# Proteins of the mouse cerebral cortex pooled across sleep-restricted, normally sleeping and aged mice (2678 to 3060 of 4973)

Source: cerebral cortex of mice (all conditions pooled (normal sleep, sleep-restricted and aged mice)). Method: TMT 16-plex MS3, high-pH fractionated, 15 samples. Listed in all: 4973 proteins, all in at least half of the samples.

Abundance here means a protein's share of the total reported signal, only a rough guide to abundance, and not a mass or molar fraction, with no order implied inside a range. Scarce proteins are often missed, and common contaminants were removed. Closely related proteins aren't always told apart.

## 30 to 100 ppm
Gene	Accession
Abcf2	Q99LE6
Acads	Q07417
Acsl5	Q8JZR0
Acyp2	P56375
Adam10	O35598
Agap1	Q8BXK8
Agpat1	O35083
Ak2	Q9WTP6
Akap9	Q70FJ1
Ap3m1	Q9JKC8
Apoa4	P06728
Arhgdib	Q61599
Arl3	Q9WUL7
Arpc5l	Q9D898
Arpp21	Q9DCB4
Asic1	Q6NXK8
Aspscr1	Q8VBT9
Atcay	Q8BHE3
Atp6ap1	Q9R1Q9
Avl9	Q80U56
Bcam	Q9R069
Bckdhb	Q6P3A8
Bclaf1	Q8K019
Bltp3b	A2RSJ4
Bud31	Q6PGH1
C1qb	P14106
C2cd4c	Q5HZI2
Camlg	P49070
Capns1	O88456
Carm1	Q9WVG6
Carmil2	Q3V3V9
Cars2	Q8BYM8
Cbarp	Q66L44
Cbx1	P83917
Ccdc136	Q3TVA9
Cd34	Q64314
Cdh10	P70408
Cdh11	P55288
Cdk16	Q04735
Cdkn2aip	Q8BI72
Ces1c	P23953
Chd4	Q6PDQ2
Chmp2a	Q9DB34
Cisd3	B1AR13
Clec16a	Q80U30
Clic1	Q9Z1Q5
Clint1	Q99KN9
Cntfr	O88507
Copz1	P61924
Coq3	Q8BMS4
Coq5	Q9CXI0
Coq9	Q8K1Z0
Cp	Q61147
Cpeb4	Q7TN98
Cpm	Q80V42
Cpne1	Q8C166
Cpne7	Q0VE82
Cpt2	P52825
Csad	Q9DBE0
Csmd1	Q923L3
Csnk1e	Q9JMK2
Cspg4	Q8VHY0
Ctps1	P70698
Cyb5a	P56395
Cyb5b	Q9CQX2
Dad1	P61804
Dag1	Q62165
Dap3	Q9ER88
Dcun1d1	Q9QZ73
Dcun1d3	Q8K0V2
Dek	Q7TNV0
Dennd1a	Q8K382
Dip2a	Q8BWT5
Dmac2l	Q9CRA7
Dnajc10	Q9DC23
Dock1	Q8BUR4
Dock10	Q8BZN6
Dtx3	Q80V91
Dtymk	P97930
Edf1	Q9JMG1
Efnb2	P52800
Efnb3	O35393
Ehd4	Q9EQP2
Eif2a	Q8BJW6
Elavl3	Q60900
Elfn1	Q8C8T7
Elob	P62869
Elp2	Q91WG4
Erbin	Q80TH2
Ergic1	Q9DC16
Evl	P70429
F3	P20352
Fam131b	Q3TY60
Fam136a	Q9CR98
Fbll1	Q80WS3
Fbxo7	Q3U7U3
Fga	E9PV24
Fhip1b	Q3U2I3
Fhl2	O70433
Fn1	P11276
Fn3k	Q9ER35
Fnta	Q61239
Fntb	Q8K2I1
Fsd1l	Q8BYN5
Fyn	P39688
Gabra5	Q8BHJ7
Gba1	P17439
Gclm	O09172
Get4	Q9D1H7
Gfpt1	P47856
Gfra1	P97785
Gfus	P23591
Gmppb	Q8BTZ7
Gng13	Q9JMF3
Golga2	Q921M4
Golgb1	E9PVZ8
Golm2	Q6P2L7
Gpt	Q8QZR5
Gspt2	Q149F3
Gstk1	Q9DCM2
Gtpbp1	O08582
Gucy1a1	Q9ERL9
Gyg1	Q9R062
Gys1	Q9Z1E4
Hagh	Q99KB8
Hebp1	Q9R257
Hectd3	Q3U487
Herc4	Q6PAV2
Hint2	Q9D0S9
Hmgn1	P18608
Hnrnpab	Q99020
Hnrnph3	D3Z3N4
Hspa13	Q8BM72
Htatsf1	Q8BGC0
Ints1	Q6P4S8
Iqgap1	Q9JKF1
Iscu	Q9D7P6
Itfg1	Q99KW9
Itgb2	P11835
Kcna4	Q61423
Kcnb1	Q03717
Kng1	O08677
Kyat3	Q71RI9
Lama5	Q61001
Lemd3	Q9WU40
Lin7c	O88952
Lpcat4	Q6NVG1
Lpgat1	Q91YX5
Lrp1b	Q9JI18
Lrrc4c	Q8C031
Lrrc8c	Q8R502
Luc7l3	Q5SUF2
Lzic	Q8K3C3
Lzts3	A2AHG0
Maea	Q4VC33
Map4k3	Q99JP0
Map7	O88735
Mblac2	Q8BL86
Mdp1	Q9D967
Metap1	Q8BP48
Mgrn1	Q9D074
Mindy2	Q6PDI6
Minpp1	Q9Z2L6
Mlf2	Q99KX1
Mlst8	Q9DCJ1
Mlycd	Q99J39
Mri1	Q9CQT1
Mrpl10	Q3TBW2
Mrpl12	Q9DB15
Mrpl3	Q99N95
Mrpl37	Q921S7
Mrps9	Q9D7N3
Mta2	Q9R190
Mtap	Q9CQ65
Mtmr9	Q9Z2D0
Myg1	Q9JK81
Nanp	Q9CPT3
Ncbp2	Q9CQ49
Ncln	Q8VCM8
Ndufa2	Q9CQ75
Ndufaf1	Q9CWX2
Ndufaf4	Q9D1H6
Ndufb6	Q3UIU2
Nectin1	Q9JKF6
Nedd8	P29595
Nfu1	Q9QZ23
Nhlrc2	Q8BZW8
Nid2	O88322
Nlgn1	Q99K10
Nlrx1	Q3TL44
Npl	Q9DCJ9
Nr3c1	P06537
Nrbp1	Q99J45
Nrgn	P60761
Nt5c	Q9JM14
Nt5c2	Q3V1L4
Nt5e	Q61503
Nub1	P54729
Nudcd1	Q6PIP5
Nudt11/Nudt10	P0C028
Nup210	Q9QY81
Nup54	Q8BTS4
Nup98	Q6PFD9
Ogfod1	Q3U0K8
Ophn1	Q99J31
Osbpl2	Q8BX94
Pak5	Q8C015
Pank2	Q7M753
Parp1	P11103
Pcbp3	P57722
Pcnp	Q6P8I4
Pdp1	Q3UV70
Pea15	Q62048
Pex19	Q8VCI5
Pfkfb2	P70265
Pgam2	O70250
Pgap1	Q3UUQ7
Pgrmc1	O55022
Pigt	Q8BXQ2
Pikfyve	Q9Z1T6
Pithd1	Q8BWR2
Plcb3	P51432
Plekha6	Q7TQG1
Plrg1	Q922V4
Pls1	Q3V0K9
Pnpt1	Q8K1R3
Poldip2	Q91VA6
Polr2a	P08775
Ppfia4	B8QI36
Ppif	Q99KR7
Ppp6r1	Q7TSI3
Prickle2	Q80Y24
Prkaa1	Q5EG47
Prkab2	Q6PAM0
Prkag1	O54950
Prkag2	Q91WG5
Prkra	Q9WTX2
Prpf40a	Q9R1C7
Prps2	Q9CS42
Prrt1	O35449
Psme2	P97372
Ptbp1	P17225
Ptn	P63089
Ptprf	A2A8L5
Ptprn	Q60673
Ptrh2	Q8R2Y8
Pvalb	P32848
Pycr3	Q9DCC4
Rab24	P35290
Rab31	Q921E2
Rab33a	P97950
Ralb	Q9JIW9
Ranbp9	P69566
Rap2b	P61226
Rapgef1	Q3UHC1
Rb1cc1	Q9ESK9
Rbm26	Q6NZN0
Reep5	Q60870
Rilpl1	Q9JJC6
Rimoc1	Q8BR90
Rpa1	Q8VEE4
Rpl18	P35980
Rpl21	O09167
Rpl29	P47915
Rpl32	P62911
Rplp1	P47955
Rps20	P60867
Rps25	P62852
Rps9	Q6ZWN5
Rtn4r	Q99PI8
Rtn4rl2	Q7M6Z0
S100a13	P97352
Sart3	Q9JLI8
Scn1b	P97952
Scn4b	Q7M729
Sdk2	Q6V4S5
Sec16a	E9QAT4
Sec62	Q8BU14
Seh1l	Q8R2U0
Selenoo	Q9DBC0
Serinc1	Q9QZI8
Serpina1d	Q00897
Sez6l2	Q4V9Z5
Sf1	Q64213
Sf3a2	Q62203
Sf3b6	P59708
Sfxn4	Q925N1
Shisa7	Q8C3Q5
Slc13a5	Q67BT3
Slc25a20	Q9Z2Z6
Slc25a23	Q6GQS1
Slc25a51	Q5HZI9
Slc2a1	P17809
Slc30a1	Q60738
Slc4a3	P16283
Slc4a8	Q8JZR6
Slc7a8	Q9QXW9
Slc9a7	Q8BLV3
Sltm	Q8CH25
Smad2	Q62432
Smarca2	Q6DIC0
Smchd1	Q6P5D8
Snrpb/Snrpn	P27048
Spata2	Q8K004
Spata2l	Q8BNN1
Sphkap	Q6NSW3
Spock2	Q9ER58
Srrm1	Q52KI8
Srsf3	P84104
Srsf4	Q8VE97
Srsf7	Q8BL97
Stim1	P70302
Stub1	Q9WUD1
Stx8	O88983
Stxbp3	Q60770
Sub1	P11031
Sugp2	Q8CH09
Susd2	Q9DBX3
Sv2c	Q69ZS6
Svip	Q3UZP4
Syap1	Q9D5V6
Sypl1	O09117
Syt5	Q9R0N5
Tars2	Q3UQ84
Tax1bp1	Q3UKC1
Tbc1d15	Q9CXF4
Tbcb	Q9D1E6
Tbcel	Q8C5W3
Tbr1	Q64336
Tbrg4	Q91YM4
Tcp11l1	Q8BTG3
Tenm1	Q9WTS4
Tenm2	Q9WTS5
Tex2	Q6ZPJ0
Timm13	P62075
Tmed2	Q9R0Q3
Tmem109	Q3UBX0
Tmem11	Q8BK08
Tmem143	Q8VD26
Tmt1a2	Q5I0W6
Tns1	E9Q0S6
Tomm22	Q9CPQ3
Tomm40l	Q9CZR3
Top2b	Q64511
Tpm3	P21107
Tpmt	O55060
Trp53i11	Q4QQM4
Tspan7	Q62283
Ttc38	A3KMP2
Ttpal	Q9D3D0
Tubg2/Tubg1	Q8VCK3
Tusc2	Q9WVF8
U2af1	Q9D883
Uap1	Q91YN5
Uap1l1	Q3TW96
Ube2z	Q3UE37
Ube3c	Q80U95
Ubxn4	Q8VCH8
Ufd1	P70362
Unc5c	O08747
Uqcc1	Q9CWU6
Usp10	P52479
Usp8	Q80U87
Vamp1	Q62442
Vps25	Q9CQ80
Vps35l	Q8BWQ6
Vps36	Q91XD6
Vta1	Q9CR26
Wdr18	Q4VBE8
Wdr26	Q8C6G8
Wdr41	Q3UDP0
Wdr82	Q8BFQ4
Xdh	Q00519
Ybx1	P62960
Yjefn3	F6W8I0
Ythdc2	B2RR83
Zbtb8os	Q505B7
Zc3h7b	F8VPP8
Zmynd8	A2A484
Znf638	Q61464
Zranb2	Q9R020
Zw10	O54692
Zyg11b	Q3UFS0